Anionic metabolites in cecal contents of mice colonized with a 14-member human gut bacterial community on a fiber-free diet

Germ-free BALB/c mice were colonized with a defined consortium of 14 human gut bacterial strains and fed a fiber-free diet for 40 days before their cecal contents were collected. Metabolites were extracted from freeze-dried contents and measured by capillary electrophoresis–mass spectrometry in negative ionization mode. This mode covers charged acids such as organic acids, short-chain fatty acids, nucleotides and sugar phosphates, not neutral compounds.

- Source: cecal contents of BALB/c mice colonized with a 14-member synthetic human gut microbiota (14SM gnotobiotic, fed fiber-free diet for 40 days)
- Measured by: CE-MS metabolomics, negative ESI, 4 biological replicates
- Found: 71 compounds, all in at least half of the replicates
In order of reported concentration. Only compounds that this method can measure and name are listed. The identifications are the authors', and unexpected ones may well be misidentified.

name,detected in
Succinic acid,4/4
Propionic acid,4/4
Butyric acid,4/4
4-Hydroxyphenylacetic acid,4/4
3-Hydroxybutyric acid,4/4
Lactic acid,4/4
Taurocholic acid,4/4
Gluconic acid,4/4
threo-3-Methylaspartic acid,4/4
Isovaleric acid,4/4
Threonic acid,4/4
Glycolic acid,4/4
Malic acid,4/4
Glyceric acid,4/4
N-Acetylaspartic acid,4/4
Nicotinic acid,4/4
Malonic acid,4/4
Fumaric acid,4/4
2-Hydroxypentanoic acid,4/4
S-Sulfocysteine,4/4
Lauric acid,4/4
Decanoic acid,4/4
N-Acetylglutamic acid,4/4
Citric acid,4/4
Methyl sulfate,3/4
2-Hydroxy-4-methylpentanoic acid,4/4
Quinic acid,4/4
N-Acetylmethionine,4/4
Allantoic acid,3/4
Tartaric acid,4/4
Uric acid,4/4
UMP,4/4
CMP,4/4
N-Formylmethionine,4/4
Nonanoic acid,4/4
Xanthurenic acid,4/4
Azelaic acid,4/4
Pantothenic acid,4/4
N-Acetylleucine,4/4
2-Hydroxyglutaric acid,4/4
4-Methyl-2-oxopentanoic acid,4/4
2-Hydroxybutyric acid,4/4
Glutaric acid,4/4
Orotic acid,2/4
N-Acetylglucosamine 1-phosphate,4/4
Hexanoic acid,4/4
2-Hydroxyisobutyric acid,3/4
Carbamoylaspartic acid,4/4
Undecanoic acid,4/4
Glycerol 3-phosphate,3/4
Quinolinic acid,4/4
Indolelactic acid,4/4
Octanoic acid,4/4
AMP,4/4
4-Acetylbutyric acid,4/4
N-Acetylphenylalanine,4/4
FAD,3/4
Mucic acid,4/4
Citraconic acid,4/4
Glucose 6-phosphate,4/4
Indoxyl sulfate,3/4
4-Pyridoxic acid,4/4
Heptanoic acid,2/4
Pimelic acid,4/4
Ribulose 5-phosphate,2/4
CMP-N-acetylneuraminic acid,2/4
GMP,3/4
Isocitric acid,2/4
cis-Aconitic acid,2/4
Sebacic acid,3/4
Dodecanedioic acid,4/4

Bacterial fermentation products dominate the list: succinate, propionate and butyrate are the most abundant compounds detected, with lactate further down. Even without dietary fiber, the community still ferments host-derived and dietary substrates such as mucus glycans and residual carbohydrates.